# Homo sapiens MAGEB6 (Melanoma-associated antigen B6)

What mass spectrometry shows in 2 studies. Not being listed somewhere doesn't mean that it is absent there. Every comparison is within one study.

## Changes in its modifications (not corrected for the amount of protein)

* S152 phosphorylation (Q8N7X4): human OVCAR5 ovarian cancer cells | cisplatin for 24 h vs untreated, V5-CT45 cells | quantified only in CT45 cisplatin 24h (n=4)
* S56 phosphorylation (Q8N7X4): human ML-1 cells | 10% serum (10 min) vs untreated | 150x higher (n=4)
* S68 phosphorylation (Q8N7X4): human ML-1 cells | 10% serum (10 min) vs untreated | 37x lower (n=4)
* T112 phosphorylation (Q8N7X4): human ML-1 cells | 10% serum (10 min) vs untreated | 160x lower (n=4)